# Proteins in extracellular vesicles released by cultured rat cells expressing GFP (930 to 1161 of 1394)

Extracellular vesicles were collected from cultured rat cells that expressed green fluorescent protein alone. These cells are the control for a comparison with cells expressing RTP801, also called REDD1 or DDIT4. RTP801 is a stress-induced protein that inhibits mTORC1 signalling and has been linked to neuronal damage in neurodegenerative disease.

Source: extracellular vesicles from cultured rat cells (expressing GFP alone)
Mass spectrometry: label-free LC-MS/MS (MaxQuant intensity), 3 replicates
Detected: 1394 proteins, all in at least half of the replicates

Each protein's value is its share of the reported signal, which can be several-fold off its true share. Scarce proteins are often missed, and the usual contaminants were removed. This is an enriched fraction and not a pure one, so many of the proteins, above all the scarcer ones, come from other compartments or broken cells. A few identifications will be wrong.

| Rank | Gene | Protein | Amount (ppm) | Detected in | Annotated in |
| --- | --- | --- | --- | --- | --- |
| 930 | Dclk2 | Serine/threonine-protein kinase DCLK2 | 49 | 3/3 | cytoplasm and cytoskeleton |
| 931 | Snx27 | Sorting nexin-27 | 49 | 2/3 | early endosome membrane and cytoplasm |
| 932 | Fnta | Protein farnesyltransferase/geranylgeranyltransferase type-1 subunit alpha | 49 | 2/3 |  |
| 933 | Pspc1 | Paraspeckle component 1 | 49 | 2/3 | nucleus and nucleolus |
| 934 | Clip2 | CAP-Gly domain-containing linker protein 2 | 49 | 2/3 | cytoplasm and cytoskeleton |
| 935 | Coro1b | Coronin-1B | 48 | 2/3 | cytoplasm and cytoskeleton |
| 936 | Macf1 | Microtubule-actin cross-linking factor 1 | 48 | 2/3 | cytoplasm and cytoskeleton |
| 937 | Ppme1 | Protein phosphatase methylesterase 1 | 48 | 2/3 |  |
| 938 | Csk | Tyrosine-protein kinase CSK | 48 | 2/3 | cytoplasm and cell membrane |
| 939 | Nampt | Nicotinamide phosphoribosyltransferase | 48 | 2/3 | nucleus and cytoplasm |
| 940 | Polr2e | DNA-directed RNA polymerases I, II, and III subunit RPABC1 | 48 | 3/3 | nucleus and nucleolus |
| 941 | Tufm | Elongation factor Tu, mitochondrial | 48 | 2/3 | mitochondrion |
| 942 | Pds5b | Sister chromatid cohesion protein PDS5 homolog B | 48 | 2/3 | nucleus |
| 943 | Cd47 | Leukocyte surface antigen CD47 | 48 | 2/3 | cell membrane |
| 944 | Pcsk2 | Neuroendocrine convertase 2 | 48 | 2/3 | cytoplasmic vesicle and secretory vesicle |
| 945 | Nrp1 | Neuropilin-1 | 48 | 3/3 | mitochondrion and cell membrane |
| 946 | Nln | Neurolysin, mitochondrial | 47 | 3/3 | mitochondrion and cytoplasm |
| 947 | Abcf1 | ATP-binding cassette sub-family F member 1 | 47 | 2/3 | cytoplasm and nucleus |
| 948 | Fuca1 | Tissue alpha-L-fucosidase | 47 | 2/3 | lysosome |
| 949 | Oxct1 | Succinyl-CoA:3-ketoacid coenzyme A transferase 1, mitochondrial | 47 | 2/3 | mitochondrion |
| 950 | Mark1/Mark3 | Serine/threonine-protein kinase MARK1 | 47 | 2/3 | cell membrane and cytoplasm |
| 951 | Kif5a | Kinesin heavy chain isoform 5A | 47 | 2/3 | cytoplasm and perinuclear region |
| 952 | Nfasc | Neurofascin | 47 | 2/3 | cell membrane |
| 953 | Prkaca | cAMP-dependent protein kinase catalytic subunit alpha | 47 | 2/3 | cytoplasm and cell membrane |
| 954 | Eno3 | Beta-enolase | 46 | 3/3 | cytoplasm |
| 955 | Mesd | LRP chaperone MESD | 46 | 2/3 | endoplasmic reticulum |
| 956 | Hspa2 | Heat shock-related 70 kDa protein 2 | 46 | 2/3 | cytoplasm and cytoskeleton |
| 957 | Gmppa | Mannose-1-phosphate guanylyltransferase regulatory subunit alpha | 45 | 2/3 | cytoplasm |
| 958 | Plrg1 | Pleiotropic regulator 1 | 45 | 2/3 | nucleus |
| 959 | Rap1a | Ras-related protein Rap-1A | 45 | 3/3 | cell membrane and cytoplasm |
| 960 | Dhx40 | Probable ATP-dependent RNA helicase DHX40 | 45 | 2/3 |  |
| 961 | Dkc1 | H/ACA ribonucleoprotein complex subunit DKC1 | 45 | 2/3 | nucleus and nucleolus |
| 962 | Gstm1 | Glutathione S-transferase Mu 1 | 45 | 2/3 | cytoplasm |
| 963 | Map1s | Microtubule-associated protein 1S | 45 | 3/3 | nucleus and cytoplasm |
| 964 | Kpna5 | Importin subunit alpha-6 | 45 | 2/3 | cytoplasm |
| 965 | Emc8 | ER membrane protein complex subunit 8 | 44 | 3/3 | endoplasmic reticulum |
| 966 | Plp1 | Myelin proteolipid protein | 44 | 2/3 | cell membrane and myelin membrane |
| 967 | Chmp3 | Charged multivesicular body protein 3 | 44 | 2/3 | cytoplasm and cytosol |
| 968 | Ap1b1 | AP-1 complex subunit beta-1 | 44 | 2/3 | Golgi and cytoplasmic vesicle |
| 969 | Ndufs1 | NADH-ubiquinone oxidoreductase 75 kDa subunit, mitochondrial | 44 | 2/3 | mitochondrion |
| 970 | Pgap1 | GPI inositol-deacylase | 43 | 2/3 | endoplasmic reticulum |
| 971 | Atp6ap1 | V-type proton ATPase subunit S1 | 43 | 3/3 | endoplasmic reticulum and cytoplasmic vesicle |
| 972 | Snap25 | Synaptosomal-associated protein 25 | 43 | 2/3 | cytoplasm and perinuclear region |
| 973 | Bin1 | Myc box-dependent-interacting protein 1 | 43 | 3/3 | nucleus and cytoplasm |
| 974 | P4ha1 | Prolyl 4-hydroxylase subunit alpha-1 | 43 | 3/3 | endoplasmic reticulum |
| 975 | Lrrc57 | Leucine-rich repeat-containing protein 57 | 43 | 3/3 | membrane |
| 976 | Hbs1l | HBS1-like protein | 43 | 3/3 | cytoplasm |
| 977 | Mitd1 | MIT domain-containing protein 1 | 43 | 2/3 | late endosome membrane and midbody |
| 978 | Arvcf | Splicing regulator ARVCF | 43 | 2/3 | cell junction and adherens junction |
| 979 | Ptpn11 | Tyrosine-protein phosphatase non-receptor type 11 | 43 | 3/3 | cytoplasm |
| 980 | Coro1a | Coronin-1A | 43 | 3/3 | cytoplasm and cytoskeleton |
| 981 | Acat1 | Acetyl-CoA acetyltransferase, mitochondrial | 43 | 3/3 | mitochondrion |
| 982 | Serinc1 | Serine incorporator 1 | 42 | 2/3 | endoplasmic reticulum |
| 983 | Arl2 | ADP-ribosylation factor-like protein 2 | 42 | 2/3 | mitochondrion and cytoplasm |
| 984 | Rpl31 | Large ribosomal subunit protein eL31 | 42 | 2/3 | cytoplasm |
| 985 | Thrap3 | Thyroid hormone receptor-associated protein 3 | 42 | 2/3 | nucleus and nucleoplasm |
| 986 | Gpc1 | Glypican-1 | 42 | 2/3 | cell membrane and endosome |
| 987 | Smarca4 | SWI/SNF-related matrix-associated actin-dependent regulator of chromatin subfamily A member 4 | 42 | 2/3 | nucleus |
| 988 | Psap | Prosaposin | 42 | 3/3 | lysosome and secreted |
| 989 | Pdxk | Pyridoxal kinase | 42 | 3/3 | cytoplasm and cytosol |
| 990 | Csnk1d | Casein kinase I isoform delta | 42 | 2/3 | cytoplasm and nucleus |
| 991 | Lrrc73 | Leucine-rich repeat-containing protein 73 | 41 | 2/3 |  |
| 992 | Add1 | Alpha-adducin | 41 | 3/3 | cytoplasm and cytoskeleton |
| 993 | Fh | Fumarate hydratase, mitochondrial | 41 | 3/3 | mitochondrion and cytoplasm |
| 994 | Ctps2 | CTP synthase 2 | 41 | 2/3 |  |
| 995 | Tpd52l2 | Tumor protein D54 | 41 | 2/3 |  |
| 996 | Rpl23a | Large ribosomal subunit protein uL23 | 41 | 2/3 | cytoplasm and nucleus |
| 997 | Scamp1 | Secretory carrier-associated membrane protein 1 | 41 | 2/3 | Golgi and recycling endosome membrane |
| 998 | Crabp2 | Cellular retinoic acid-binding protein 2 | 41 | 2/3 | cytoplasm and endoplasmic reticulum |
| 999 | Mri1 | Methylthioribose-1-phosphate isomerase | 40 | 2/3 | cytoplasm and nucleus |
| 1000 | Sae1 | SUMO-activating enzyme subunit 1 | 40 | 2/3 | nucleus |
| 1001 | Smpd3 | Sphingomyelin phosphodiesterase 3 | 40 | 2/3 | Golgi and cell membrane |
| 1002 | Snx3 | Sorting nexin-3 | 40 | 2/3 | early endosome and cytoplasmic vesicle |
| 1003 | Trip13 | Pachytene checkpoint protein 2 homolog | 40 | 2/3 |  |
| 1004 | Kif1a | Kinesin-like protein KIF1A | 40 | 2/3 | cytoplasm and cytoskeleton |
| 1005 | Cops2 | COP9 signalosome complex subunit 2 | 39 | 2/3 | cytoplasm and nucleus |
| 1006 | Scfd1 | Sec1 family domain-containing protein 1 | 39 | 3/3 | cytoplasm and endoplasmic reticulum |
| 1007 | Pacsin1 | Protein kinase C and casein kinase substrate in neurons protein 1 | 39 | 2/3 | cytoplasm and cell projection |
| 1008 | Ppp5c | Serine/threonine-protein phosphatase 5 | 39 | 3/3 | nucleus and cytoplasm |
| 1009 | Mapk8 | Mitogen-activated protein kinase 8 | 39 | 2/3 | cytoplasm and nucleus |
| 1010 | Apeh | Acylamino-acid-releasing enzyme | 38 | 2/3 | cytoplasm |
| 1011 | Slc2a1 | Solute carrier family 2, facilitated glucose transporter member 1 | 38 | 2/3 | cell membrane and photoreceptor inner segment |
| 1012 | P11517 | Hemoglobin subunit beta-2 | 38 | 3/3 |  |
| 1013 | Cd59 | CD59 glycoprotein | 38 | 3/3 | cell membrane and secreted |
| 1014 | Ppp3ca | Protein phosphatase 3 catalytic subunit alpha | 38 | 2/3 | cytoplasm and cell membrane |
| 1015 | Syngr1 | Synaptogyrin-1 | 38 | 3/3 | cytoplasmic vesicle and secretory vesicle |
| 1016 | Brcc3 | Lys-63-specific deubiquitinase BRCC36 | 38 | 3/3 | nucleus and cytoplasm |
| 1017 | Uba3 | NEDD8-activating enzyme E1 catalytic subunit | 37 | 3/3 |  |
| 1018 | Selenbp1 | Methanethiol oxidase | 37 | 2/3 | nucleus and cytoplasm |
| 1019 | Pdcd10 | Programmed cell death protein 10 | 37 | 2/3 | cytoplasm and Golgi |
| 1020 | Map2 | Microtubule-associated protein 2 | 37 | 3/3 | cytoplasm and cytoskeleton |
| 1021 | Efhd2 | EF-hand domain-containing protein D2 | 36 | 3/3 | membrane raft |
| 1022 | Ssr1 | Translocon-associated protein subunit alpha | 36 | 2/3 | endoplasmic reticulum |
| 1023 | Pip4k2b | Phosphatidylinositol 5-phosphate 4-kinase type-2 beta | 36 | 2/3 | endoplasmic reticulum and cell membrane |
| 1024 | Tmem43 | Transmembrane protein 43 | 36 | 2/3 | endoplasmic reticulum and nucleus |
| 1025 | H2az1 | Histone H2A.Z | 36 | 2/3 | nucleus and chromosome |
| 1026 | Por | NADPH--cytochrome P450 reductase | 36 | 2/3 | endoplasmic reticulum |
| 1027 | Bag6 | Large proline-rich protein BAG6 | 36 | 3/3 | cytoplasm and cytosol |
| 1028 | Uso1 | General vesicular transport factor p115 | 36 | 2/3 | cytoplasm and cytosol |
| 1029 | Pdcl3 | Phosducin-like protein 3 | 36 | 3/3 | cytoplasm and perinuclear region |
| 1030 | Elp2 | Elongator complex protein 2 | 35 | 3/3 | cytoplasm and nucleus |
| 1031 | Tmed2 | Transmembrane emp24 domain-containing protein 2 | 35 | 2/3 | cytoplasmic vesicle membrane and cytoplasmic vesicle |
| 1032 | Anxa4 | Annexin A4 | 35 | 2/3 | zymogen granule membrane |
| 1033 | Git1 | ARF GTPase-activating protein GIT1 | 35 | 2/3 | cytoplasm and synapse |
| 1034 | Pea15 | Astrocytic phosphoprotein PEA-15 | 35 | 3/3 | cytoplasm |
| 1035 | Cntfr | Ciliary neurotrophic factor receptor subunit alpha | 35 | 3/3 | cell membrane |
| 1036 | Eif2b4 | Translation initiation factor eIF2B subunit delta | 35 | 3/3 | cytoplasm and cytosol |
| 1037 | Crkl | Crk-like protein | 35 | 2/3 |  |
| 1038 | Syn3 | Synapsin-3 | 34 | 3/3 | cytoplasmic vesicle and secretory vesicle |
| 1039 | Camk2g | Calcium/calmodulin-dependent protein kinase type II subunit gamma | 34 | 2/3 | sarcoplasmic reticulum membrane |
| 1040 | Eif4h | Eukaryotic translation initiation factor 4H | 34 | 3/3 | cytoplasm and perinuclear region |
| 1041 | Arhgap35 | Rho GTPase-activating protein 35 | 34 | 2/3 | cytoplasm and cytoskeleton |
| 1042 | Atp5f1d | ATP synthase F(1) complex subunit delta, mitochondrial | 34 | 3/3 | mitochondrion |
| 1043 | Tubg1 | Tubulin gamma-1 chain | 34 | 3/3 | cytoplasm and cytoskeleton |
| 1044 | Tmem33 | Transmembrane protein 33 | 34 | 2/3 | endoplasmic reticulum and melanosome |
| 1045 | Emc2 | ER membrane protein complex subunit 2 | 34 | 2/3 | endoplasmic reticulum |
| 1046 | Mmp24 | Matrix metalloproteinase-24 | 34 | 3/3 | cell membrane and Golgi |
| 1047 | Gpsm1 | G-protein-signaling modulator 1 | 34 | 2/3 | endoplasmic reticulum and Golgi |
| 1048 | Anxa1 | Annexin A1 | 34 | 2/3 | nucleus and cytoplasm |
| 1049 | Abhd14b | Putative protein-lysine deacylase ABHD14B | 34 | 3/3 | cytoplasm and nucleus |
| 1050 | Atp1b3 | Sodium/potassium-transporting ATPase subunit beta-3 | 34 | 3/3 | apical cell membrane and basolateral cell membrane |
| 1051 | Anp32b | Acidic leucine-rich nuclear phosphoprotein 32 family member B | 33 | 3/3 | nucleus |
| 1052 | Smarce1 | SWI/SNF-related matrix-associated actin-dependent regulator of chromatin subfamily E member 1 | 33 | 3/3 | nucleus |
| 1053 | Glt8d1 | Glycosyltransferase 8 domain-containing protein 1 | 33 | 2/3 | membrane |
| 1054 | Npr3 | Atrial natriuretic peptide receptor 3 | 33 | 2/3 | cell membrane |
| 1055 | Nagk | N-acetyl-D-glucosamine kinase | 33 | 2/3 |  |
| 1056 | Lrfn1 | Leucine-rich repeat and fibronectin type III domain-containing protein 1 | 33 | 3/3 | membrane and synapse |
| 1057 | Prdx3 | Thioredoxin-dependent peroxide reductase, mitochondrial | 33 | 2/3 | mitochondrion and cytoplasm |
| 1058 | Adprh | ADP-ribosylhydrolase ARH1 | 33 | 2/3 |  |
| 1059 | Rpl37a | Large ribosomal subunit protein eL43 | 32 | 2/3 | cytoplasm |
| 1060 | Ogt | UDP-N-acetylglucosamine--peptide N-acetylglucosaminyltransferase 110 kDa subunit | 32 | 2/3 | cytoplasm and nucleus |
| 1061 | Cst3 | Cystatin-C | 32 | 3/3 | secreted |
| 1062 | Vps26a | Vacuolar protein sorting-associated protein 26A | 32 | 3/3 | cytoplasm and endosome membrane |
| 1063 | Prrt1 | Proline-rich transmembrane protein 1 | 32 | 2/3 | cell membrane and synapse |
| 1064 | Acox1 | Peroxisomal acyl-coenzyme A oxidase 1 | 32 | 2/3 | peroxisome |
| 1065 | Atp6v0c | V-type proton ATPase 16 kDa proteolipid subunit c | 31 | 2/3 | cytoplasmic vesicle and clathrin-coated vesicle membrane |
| 1066 | Copg2 | Coatomer subunit gamma-2 | 31 | 3/3 | cytoplasm and cytosol |
| 1067 | Eif3g | Eukaryotic translation initiation factor 3 subunit G | 31 | 2/3 | cytoplasm and nucleus |
| 1068 | Thop1 | Thimet oligopeptidase | 31 | 3/3 | cytoplasm |
| 1069 | Enpp5 | Ectonucleotide pyrophosphatase/phosphodiesterase family member 5 | 31 | 2/3 | membrane |
| 1070 | Oat | Ornithine aminotransferase, mitochondrial | 31 | 2/3 | mitochondrion |
| 1071 | Myo18a | Unconventional myosin-XVIIIa | 31 | 2/3 | Golgi and cytoplasm |
| 1072 | Dnm3 | Dynamin-3 | 31 | 2/3 | cytoplasm and cytoskeleton |
| 1073 | Pepd | Xaa-Pro dipeptidase | 31 | 2/3 |  |
| 1074 | Prss23 | Serine protease 23 | 31 | 2/3 | secreted |
| 1075 | Ctsb | Cathepsin B | 30 | 3/3 | lysosome and melanosome |
| 1076 | Mat1a | S-adenosylmethionine synthase isoform type-1 | 30 | 3/3 |  |
| 1077 | Atp2c1 | Calcium-transporting ATPase type 2C member 1 | 30 | 3/3 | Golgi |
| 1078 | Naxe | NAD(P)H-hydrate epimerase | 30 | 3/3 | mitochondrion and secreted |
| 1079 | Dlg3 | Disks large homolog 3 | 30 | 2/3 |  |
| 1080 | Scg3 | Secretogranin-3 | 30 | 2/3 | cytoplasmic vesicle and secretory vesicle |
| 1081 | Glg1 | Golgi apparatus protein 1 | 30 | 2/3 | Golgi and cytoplasm |
| 1082 | Skp1 | S-phase kinase-associated protein 1 | 30 | 2/3 |  |
| 1083 | Gabra5 | Gamma-aminobutyric acid receptor subunit alpha-5 | 30 | 2/3 | postsynaptic cell membrane and cell membrane |
| 1084 | Wscd1 | Sialate:O-sulfotransferase 1 | 29 | 2/3 | Golgi |
| 1085 | Calb2 | Calretinin | 29 | 2/3 | synapse and cell projection |
| 1086 | Dlg1 | Disks large homolog 1 | 29 | 2/3 | cell membrane and basolateral cell membrane |
| 1087 | Acy1a | Aminoacylase-1A | 29 | 3/3 | cytoplasm |
| 1088 | Arl1 | ADP-ribosylation factor-like protein 1 | 29 | 3/3 | Golgi and membrane |
| 1089 | Prpsap1 | Phosphoribosyl pyrophosphate synthase-associated protein 1 | 29 | 2/3 |  |
| 1090 | Bcan | Brevican core protein | 29 | 2/3 | secreted and extracellular space |
| 1091 | Fhl1 | Four and a half LIM domains protein 1 | 29 | 3/3 | cytoplasm |
| 1092 | Dhfr | Dihydrofolate reductase | 29 | 2/3 | mitochondrion and cytoplasm |
| 1093 | Sar1b | Small COPII coat GTPase SAR1B | 29 | 2/3 | endoplasmic reticulum and Golgi |
| 1094 | Mtor | Serine/threonine-protein kinase mTOR | 29 | 2/3 | lysosome and endoplasmic reticulum |
| 1095 | Pcdh8 | Protocadherin-8 | 29 | 2/3 | cell membrane and cell projection |
| 1096 | Memo1 | Protein MEMO1 | 28 | 3/3 |  |
| 1097 | Prp4k | Serine/threonine-protein kinase PRP4 homolog | 28 | 2/3 | nucleus and chromosome |
| 1098 | Gpx1 | Glutathione peroxidase 1 | 28 | 2/3 | cytoplasm and mitochondrion |
| 1099 | Capn2 | Calpain-2 catalytic subunit | 28 | 2/3 | cytoplasm and cell membrane |
| 1100 | Fut8 | Alpha-(1,6)-fucosyltransferase | 28 | 2/3 | Golgi |
| 1101 | Evl | Ena/VASP-like protein | 28 | 3/3 | cytoplasm and cytoskeleton |
| 1102 | Nt5c2 | Cytosolic purine 5'-nucleotidase | 28 | 2/3 | cytoplasm and cytosol |
| 1103 | Rock2 | Rho-associated protein kinase 2 | 28 | 2/3 | cytoplasm and cell membrane |
| 1104 | Hexb | Beta-hexosaminidase subunit beta | 28 | 2/3 | lysosome and cytoplasmic vesicle |
| 1105 | Idh3a | Isocitrate dehydrogenase [NAD] subunit alpha, mitochondrial | 28 | 2/3 | mitochondrion |
| 1106 | Ero1a | ERO1-like protein alpha | 28 | 2/3 | endoplasmic reticulum and Golgi |
| 1107 | Cdk5 | Cyclin-dependent kinase 5 | 28 | 2/3 | cytoplasm and nucleus |
| 1108 | Ssr4 | Translocon-associated protein subunit delta | 28 | 2/3 | endoplasmic reticulum |
| 1109 | Plk1 | Serine/threonine-protein kinase PLK1 | 28 | 2/3 | nucleus and chromosome |
| 1110 | Sh3glb2 | Endophilin-B2 | 28 | 3/3 | cytoplasm |
| 1111 | Gyg1 | Glycogenin-1 | 28 | 3/3 | cytoplasm and nucleus |
| 1112 | Bles03 | UPF0696 protein C11orf68 homolog | 27 | 2/3 |  |
| 1113 | Anp32e | Acidic leucine-rich nuclear phosphoprotein 32 family member E | 27 | 2/3 | cytoplasm and nucleus |
| 1114 | Trio | Triple functional domain protein | 27 | 2/3 | cytoplasm and cell projection |
| 1115 | Aarsd1 | Alanyl-tRNA editing protein Aarsd1 | 27 | 2/3 | cytoplasm |
| 1116 | Prps2 | Ribose-phosphate pyrophosphokinase 2 | 27 | 2/3 |  |
| 1117 | Nucb2 | Nucleobindin-2 | 27 | 2/3 | Golgi and endoplasmic reticulum |
| 1118 | Psip1 | PC4 and SFRS1-interacting protein | 27 | 2/3 | nucleus |
| 1119 | Naxd | ATP-dependent (S)-NAD(P)H-hydrate dehydratase | 27 | 2/3 | mitochondrion |
| 1120 | Col1a1 | Collagen alpha-1(I) chain | 26 | 3/3 | secreted and extracellular space |
| 1121 | Snca | Alpha-synuclein | 26 | 2/3 | cytoplasm and membrane |
| 1122 | Dad1 | Dolichyl-diphosphooligosaccharide--protein glycosyltransferase subunit DAD1 | 26 | 2/3 | endoplasmic reticulum |
| 1123 | Ilkap | Integrin-linked kinase-associated serine/threonine phosphatase 2C | 26 | 2/3 | cytoplasm |
| 1124 | Caly | Neuron-specific vesicular protein calcyon | 26 | 2/3 | cytoplasmic vesicle membrane and cell membrane |
| 1125 | Wdr26 | WD repeat-containing protein 26 | 26 | 2/3 | cytoplasm and nucleus |
| 1126 | Snx5 | Sorting nexin-5 | 26 | 2/3 | endosome and early endosome |
| 1127 | Trappc4 | Trafficking protein particle complex subunit 4 | 26 | 2/3 | postsynaptic cell membrane and Golgi |
| 1128 | Lman1 | Protein ERGIC-53 | 25 | 3/3 | endoplasmic reticulum and Golgi |
| 1129 | Gpx4 | Phospholipid hydroperoxide glutathione peroxidase | 25 | 2/3 | nucleus and nucleolus |
| 1130 | C3 | Complement C3 | 25 | 2/3 | secreted and cell surface |
| 1131 | Fis1 | Mitochondrial fission 1 protein | 25 | 2/3 | mitochondrion and peroxisome |
| 1132 | Immt | MICOS complex subunit Mic60 | 25 | 2/3 | mitochondrion |
| 1133 | Sugt1 | Protein SGT1 homolog | 25 | 3/3 | cytoplasm and nucleus |
| 1134 | Khsrp | Far upstream element-binding protein 2 | 25 | 2/3 | nucleus and cytoplasm |
| 1135 | Cttn | Src substrate cortactin | 25 | 3/3 | cytoplasm and cytoskeleton |
| 1136 | Dlat | Dihydrolipoyllysine-residue acetyltransferase component of pyruvate dehydrogenase complex, mitochondrial | 25 | 2/3 | mitochondrion |
| 1137 | Mybbp1a | Myb-binding protein 1A | 25 | 2/3 | nucleus and nucleolus |
| 1138 | Atp5f1c | ATP synthase F(1) complex subunit gamma, mitochondrial | 25 | 2/3 | mitochondrion |
| 1139 | Ostf1 | Osteoclast-stimulating factor 1 | 24 | 2/3 | cytoplasm |
| 1140 | Mapk8ip3 | C-Jun-amino-terminal kinase-interacting protein 3 | 24 | 3/3 | cytoplasm and Golgi |
| 1141 | Csnk1g1/Csnk1g2/Csnk1g3 | Casein kinase I isoform gamma-1 | 24 | 2/3 | cytoplasm |
| 1142 | Camk2d | Calcium/calmodulin-dependent protein kinase type II subunit delta | 24 | 2/3 | cell membrane and sarcolemma |
| 1143 | Nploc4 | Nuclear protein localization protein 4 homolog | 24 | 2/3 | cytoplasm and cytosol |
| 1144 | Ptpn1 | Tyrosine-protein phosphatase non-receptor type 1 | 24 | 2/3 | endoplasmic reticulum |
| 1145 | Olfm3 | Noelin-3 | 24 | 3/3 | secreted and synapse |
| 1146 | Hspbp1 | Hsp70-binding protein 1 | 24 | 2/3 |  |
| 1147 | Gaa | Lysosomal alpha-glucosidase | 24 | 2/3 | lysosome |
| 1148 | Tm9sf2 | Transmembrane 9 superfamily member 2 | 24 | 2/3 | endosome membrane and Golgi |
| 1149 | Plbd2 | Putative phospholipase B-like 2 | 24 | 2/3 | lysosome |
| 1150 | Lmnb1 | Lamin-B1 | 24 | 3/3 | nucleus |
| 1151 | Uchl3 | Ubiquitin carboxyl-terminal hydrolase isozyme L3 | 24 | 2/3 | cytoplasm |
| 1152 | Banf1 | Barrier-to-autointegration factor | 24 | 2/3 | nucleus and chromosome |
| 1153 | Pura | Transcriptional activator protein Pur-alpha | 24 | 2/3 | nucleus |
| 1154 | Pah | Phenylalanine-4-hydroxylase | 23 | 2/3 |  |
| 1155 | Gabrg2 | Gamma-aminobutyric acid receptor subunit gamma-2 | 23 | 2/3 | postsynaptic cell membrane and cell membrane |
| 1156 | Nova1 | RNA-binding protein Nova-1 | 23 | 2/3 | nucleus |
| 1157 | Hk1 | Hexokinase-1 | 23 | 2/3 | mitochondrion and cytoplasm |
| 1158 | Rab12 | Ras-related protein Rab-12 | 23 | 3/3 | recycling endosome membrane and lysosome |
| 1159 | Pccb | Propionyl-CoA carboxylase beta chain, mitochondrial | 23 | 2/3 | mitochondrion |
| 1160 | Acbd3 | Golgi resident protein GCP60 | 22 | 2/3 | Golgi and mitochondrion |
| 1161 | Plcg1 | 1-phosphatidylinositol 4,5-bisphosphate phosphodiesterase gamma-1 | 22 | 2/3 | cell projection and lamellipodium |